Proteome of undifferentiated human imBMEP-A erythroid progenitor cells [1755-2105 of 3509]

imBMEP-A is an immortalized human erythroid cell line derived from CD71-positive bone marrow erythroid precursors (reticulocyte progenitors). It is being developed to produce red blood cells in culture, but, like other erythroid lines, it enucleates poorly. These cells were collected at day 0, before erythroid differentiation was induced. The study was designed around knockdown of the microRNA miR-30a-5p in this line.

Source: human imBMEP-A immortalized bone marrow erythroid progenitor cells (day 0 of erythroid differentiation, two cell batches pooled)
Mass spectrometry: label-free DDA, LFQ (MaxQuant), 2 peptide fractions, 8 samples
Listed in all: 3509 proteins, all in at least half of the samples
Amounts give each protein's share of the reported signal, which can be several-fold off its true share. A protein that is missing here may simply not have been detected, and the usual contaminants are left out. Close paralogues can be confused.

1755. GTSF1  64 ppm
1756. MRPL37  64 ppm
1757. EHMT2  64 ppm
1758. TM9SF3  63 ppm
1759. HPDL  63 ppm
1760. NFYC  63 ppm
1761. MTHFD2  63 ppm
1762. BAG5  63 ppm
1763. GIGYF2  63 ppm
1764. MPI  63 ppm
1765. TWF1  63 ppm
1766. IMP3  63 ppm
1767. SLC35B2  63 ppm
1768. SMARCA5  63 ppm
1769. AFG2A  62 ppm
1770. IGBP1  62 ppm
1771. ESYT1  62 ppm
1772. GNL1  62 ppm
1773. SMC4  62 ppm
1774. UBE2G1  62 ppm
1775. TMED10  62 ppm
1776. NCBP3  62 ppm
1777. TRRAP  62 ppm
1778. DMTN  62 ppm
1779. DRG1  61 ppm
1780. CTNNBL1  61 ppm
1781. EBF2/EBF1/EBF3  61 ppm
1782. FTO  61 ppm
1783. EEF1D  61 ppm
1784. GPHN  61 ppm
1785. RRP8  61 ppm
1786. RDX  61 ppm
1787. EXOSC1  61 ppm
1788. FN3K  61 ppm
1789. PRDX4  61 ppm
1790. DNAJC19  61 ppm
1791. AK3  61 ppm
1792. ASMTL  61 ppm
1793. DDX3Y  61 ppm
1794. OSBP  61 ppm
1795. MRPL24  61 ppm
1796. SSU72  60 ppm
1797. NEDD8  60 ppm
1798. P4HA1  60 ppm
1799. PSMD10  60 ppm
1800. HIBADH  60 ppm
1801. UFL1  60 ppm
1802. QKI  60 ppm
1803. HNRNPH2  60 ppm
1804. PPP1R7  60 ppm
1805. MRPL40  60 ppm
1806. UFM1  60 ppm
1807. H1-3  60 ppm
1808. NUP35  60 ppm
1809. PDIA5  60 ppm
1810. NME7  60 ppm
1811. MINK1  60 ppm
1812. RAB8A  59 ppm
1813. CD55  59 ppm
1814. NECAP2  59 ppm
1815. MRPS10  59 ppm
1816. MRPL54  59 ppm
1817. BRD4  59 ppm
1818. DAD1  59 ppm
1819. INTS13  59 ppm
1820. NOL6  59 ppm
1821. NDFIP1  59 ppm
1822. PPP1R12A  59 ppm
1823. TTI1  58 ppm
1824. RAB3GAP2  58 ppm
1825. PPCS  58 ppm
1826. NDUFA12  58 ppm
1827. MTDH  58 ppm
1828. CMC1  58 ppm
1829. USP10  58 ppm
1830. DRG2  58 ppm
1831. CLASP1  58 ppm
1832. MRPL48  58 ppm
1833. PPP6C  58 ppm
1834. DDX23  58 ppm
1835. TARS3  58 ppm
1836. RBM15  58 ppm
1837. GTF2H4  58 ppm
1838. DCTPP1  58 ppm
1839. ECHDC1  57 ppm
1840. SRA1  57 ppm
1841. POF1B  57 ppm
1842. POLR1F  57 ppm
1843. OGFR  57 ppm
1844. MAGEA9  57 ppm
1845. GALK2  57 ppm
1846. COPE  57 ppm
1847. LARP4  57 ppm
1848. COX20  57 ppm
1849. CMAS  57 ppm
1850. HP1BP3  57 ppm
1851. CSNK2A2  57 ppm
1852. CMPK1  57 ppm
1853. SLC25A1  57 ppm
1854. ABHD14B  57 ppm
1855. PYGB  57 ppm
1856. MIF  57 ppm
1857. THYN1  57 ppm
1858. PNO1  56 ppm
1859. RFC3  56 ppm
1860. LIN28B  56 ppm
1861. TSG101  56 ppm
1862. CMC2  56 ppm
1863. RAP2B  56 ppm
1864. CLPP  56 ppm
1865. PTRH2  56 ppm
1866. ATG4A  56 ppm
1867. NDUFA13  56 ppm
1868. CNOT1  56 ppm
1869. CARHSP1  56 ppm
1870. SLK  56 ppm
1871. NUP153  56 ppm
1872. SUMF2  55 ppm
1873. LBR  55 ppm
1874. ARPC2  55 ppm
1875. PDK1  55 ppm
1876. IGF2R  55 ppm
1877. TARS2  55 ppm
1878. TIMM17B  55 ppm
1879. NDUFB3  55 ppm
1880. SMARCC2  55 ppm
1881. SCARB1  55 ppm
1882. PTCD1  55 ppm
1883. PRRC2A  55 ppm
1884. MRPL58  55 ppm
1885. LAMTOR4  55 ppm
1886. POLE4  55 ppm
1887. RAP1GDS1  55 ppm
1888. MRPL19  55 ppm
1889. RAB35  55 ppm
1890. NUP188  55 ppm
1891. ITGB6  54 ppm
1892. TMA16  54 ppm
1893. RIOX2  54 ppm
1894. PCID2  54 ppm
1895. LDB1  54 ppm
1896. RBBP5  54 ppm
1897. RAP1A  54 ppm
1898. METTL16  54 ppm
1899. SMARCC1  54 ppm
1900. TBC1D23  54 ppm
1901. EIF4A2  54 ppm
1902. ILKAP  54 ppm
1903. GFPT1  54 ppm
1904. COPZ1  54 ppm
1905. EIF1B  54 ppm
1906. PPWD1  54 ppm
1907. YES1  54 ppm
1908. DPH2  54 ppm
1909. NOB1  54 ppm
1910. HBM  54 ppm
1911. CLINT1  54 ppm
1912. SEC16A  54 ppm
1913. DNAJB11  54 ppm
1914. CYB5A  54 ppm
1915. DIAPH1  53 ppm
1916. ASL  53 ppm
1917. C2orf49  53 ppm
1918. UTP6  53 ppm
1919. TLE3  53 ppm
1920. SRSF4  53 ppm
1921. STK24  53 ppm
1922. APOOL  53 ppm
1923. SMC2  53 ppm
1924. PURA  53 ppm
1925. RIMOC1  53 ppm
1926. TNS1  53 ppm
1927. APOD  53 ppm
1928. NUP43  53 ppm
1929. RBM42  53 ppm
1930. PLOD3  53 ppm
1931. ARPC5L  53 ppm
1932. OXA1L  53 ppm
1933. PRCC  53 ppm
1934. LAMTOR1  53 ppm
1935. GABPA  53 ppm
1936. NPLOC4  53 ppm
1937. CCDC71L  53 ppm
1938. MECR  53 ppm
1939. NCAPG  52 ppm
1940. LRRFIP1  52 ppm
1941. ALPL  52 ppm
1942. UBA5  52 ppm
1943. KPNA3  52 ppm
1944. TMOD1  52 ppm
1945. MRPL55  52 ppm
1946. YOD1  52 ppm
1947. TRAFD1  52 ppm
1948. TAX1BP1  52 ppm
1949. WBP4  52 ppm
1950. GNAI1  52 ppm
1951. NPM3  52 ppm
1952. PDXP  52 ppm
1953. STT3A  52 ppm
1954. ASS1  52 ppm
1955. CDK7  52 ppm
1956. PITRM1  52 ppm
1957. SAP30BP  52 ppm
1958. THOC5  52 ppm
1959. BRCC3  52 ppm
1960. MRPL11  52 ppm
1961. PPP6R3  52 ppm
1962. PAFAH1B3  51 ppm
1963. MRPS15  51 ppm
1964. GNA13  51 ppm
1965. CCDC51  51 ppm
1966. NOC4L  51 ppm
1967. RRAS2  51 ppm
1968. ERH  51 ppm
1969. MTX1  51 ppm
1970. RCL1  51 ppm
1971. MRPS7  51 ppm
1972. UTP25  51 ppm
1973. NKTR  50 ppm
1974. GATAD2A  50 ppm
1975. NELFE  50 ppm
1976. PIR  50 ppm
1977. REXO4  50 ppm
1978. COQ9  50 ppm
1979. PINX1  50 ppm
1980. KGD4  50 ppm
1981. RTN1  50 ppm
1982. OXSM  50 ppm
1983. CCDC9  50 ppm
1984. SUCLA2  50 ppm
1985. CUL3  50 ppm
1986. BLOC1S6  50 ppm
1987. BORCS6  50 ppm
1988. NIF3L1  49 ppm
1989. ABHD10  49 ppm
1990. SLBP  49 ppm
1991. CPPED1  49 ppm
1992. ATXN2  49 ppm
1993. CHID1  49 ppm
1994. RPP30  49 ppm
1995. SERPINB6  49 ppm
1996. MRPS6  49 ppm
1997. GTPBP1  49 ppm
1998. MRPL41  49 ppm
1999. DNAJC2  49 ppm
2000. ARL6IP5  49 ppm
2001. HAGH  49 ppm
2002. PELO  49 ppm
2003. WBP2  49 ppm
2004. PPM1F  49 ppm
2005. NUP54  49 ppm
2006. STK26  48 ppm
2007. TUBG1/TUBG2  48 ppm
2008. EIPR1  48 ppm
2009. NCAPD2  48 ppm
2010. FHL3  48 ppm
2011. POLR2B  48 ppm
2012. RABL3  48 ppm
2013. AIP  48 ppm
2014. CTR9  48 ppm
2015. FLYWCH2  48 ppm
2016. DPM1  48 ppm
2017. SREK1  48 ppm
2018. AQR  48 ppm
2019. MRPL9  48 ppm
2020. UBLCP1  48 ppm
2021. PPP4R3B  48 ppm
2022. DDX20  48 ppm
2023. CPNE3  48 ppm
2024. SLC4A1AP  47 ppm
2025. PPP6R1  47 ppm
2026. BAG3  47 ppm
2027. ASCC3  47 ppm
2028. MRPS17  47 ppm
2029. MRPL53  47 ppm
2030. WAPL  47 ppm
2031. GNAI3  47 ppm
2032. YLPM1  47 ppm
2033. KLHDC4  47 ppm
2034. TXNL4A  47 ppm
2035. TIMM29  47 ppm
2036. MRPS31  47 ppm
2037. RNF126  47 ppm
2038. SENP3  47 ppm
2039. BCL7C  47 ppm
2040. MRPL44  47 ppm
2041. EXOSC5  47 ppm
2042. ANAPC7  47 ppm
2043. GPKOW  47 ppm
2044. MRPL46  47 ppm
2045. FAM98A  47 ppm
2046. PRXL2A  47 ppm
2047. ANKHD1  47 ppm
2048. PAFAH1B2  46 ppm
2049. PRPF38B  46 ppm
2050. CHMP1B  46 ppm
2051. SPR  46 ppm
2052. UFD1  46 ppm
2053. DBR1  46 ppm
2054. ARL1  46 ppm
2055. PM20D2  46 ppm
2056. ARPP19  46 ppm
2057. ARRB1  46 ppm
2058. ATG4B  46 ppm
2059. IRAK4  46 ppm
2060. VAC14  46 ppm
2061. CLP1  46 ppm
2062. STAG2  46 ppm
2063. ADPRS  46 ppm
2064. STAT1  46 ppm
2065. LPCAT3  46 ppm
2066. ERI1  46 ppm
2067. CUX1  45 ppm
2068. RNF113A  45 ppm
2069. PNKP  45 ppm
2070. RDH11  45 ppm
2071. CRLF3  45 ppm
2072. RELA  45 ppm
2073. DDX51  45 ppm
2074. VPS37B  45 ppm
2075. PHAX  45 ppm
2076. CAAP1  44 ppm
2077. IDE  44 ppm
2078. CNPY3  44 ppm
2079. RWDD4  44 ppm
2080. DNAJA3  44 ppm
2081. GOLGB1  44 ppm
2082. RRP7A  44 ppm
2083. TBCE  44 ppm
2084. MRPL22  44 ppm
2085. LRWD1  44 ppm
2086. MRPL14  44 ppm
2087. NMD3  44 ppm
2088. SSR4  44 ppm
2089. SRPRA  44 ppm
2090. MT-ATP8  44 ppm
2091. ME1  44 ppm
2092. UBR5  44 ppm
2093. MAP3K20  44 ppm
2094. SH3BP5L  44 ppm
2095. IBA57  44 ppm
2096. UTP4  44 ppm
2097. AASDHPPT  44 ppm
2098. FSAF1  44 ppm
2099. NFIA  44 ppm
2100. TSPAN13  44 ppm
2101. PGM3  44 ppm
2102. SUPT6H  44 ppm
2103. PHF6  43 ppm
2104. SPOUT1  43 ppm
2105. BUD31  43 ppm